**Rattus norvegicus Nipsnap3a, Nipsnap homolog 3A (C. elegans)**

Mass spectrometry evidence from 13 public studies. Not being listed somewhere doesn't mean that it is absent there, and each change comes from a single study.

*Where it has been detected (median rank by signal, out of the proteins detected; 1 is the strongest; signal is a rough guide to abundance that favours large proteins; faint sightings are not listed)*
• frontal cortex: no. 1400 of 4800 (1 study)
• INS-1E cells: no. 2100 of 10000 (1 study)
• NR8383 cells: no. 1700 of 6000 (1 study)
• atrial cardiomyocytes: no. 1500 of 4400 (1 study)
• spermatids: no. 1600 of 4200 (1 study)
• bone marrow mesenchymal stromal cells: no. 2200 of 7300 (1 study)
• hippocampus: no. 2100 of 6000 (2 studies, 1600 to 2600)
• spermatocytes: no. 2000 of 4300 (1 study)
• PC12 cells: no. 2600 of 3900 (1 study)
• spinal cord: no. 4000 of 6900 (2 studies, 3800 to 4100)

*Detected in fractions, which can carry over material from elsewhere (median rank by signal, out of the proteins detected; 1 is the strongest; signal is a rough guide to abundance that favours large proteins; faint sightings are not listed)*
• INS-1E cells, membranes: no. 1100 of 9300 (1 study)

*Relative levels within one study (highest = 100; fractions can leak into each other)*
• fractions of INS-1E cells: membranes 100, whole 44, nucleus 15, cytoplasm 3

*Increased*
• angiotumoroids of primary rat breast tumor cells co-cultured with adipose-derived microvascular fragments in low-attachment culture vs spheroids of primary rat breast tumor cells grown in low-attachment culture; angiotumoroid (tumor cells plus microvascular fragments) vs tumor cell spheroid: 1.5-fold (n=4)

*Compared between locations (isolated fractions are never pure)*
• Rattus norvegicus; brain vs liver: 2.1-fold lower (n=3)
• Rattus norvegicus INS-1E cells; cytoplasm vs total lysate: 18-fold lower (n=3)
• Rattus norvegicus INS-1E cells; membrane fraction vs total lysate: 1.6-fold higher (n=3)
• Rattus norvegicus INS-1E cells; nucleus vs total lysate: 3.2-fold lower (n=3)
• Rattus norvegicus; kidney vs liver: quantified only in liver (n=3)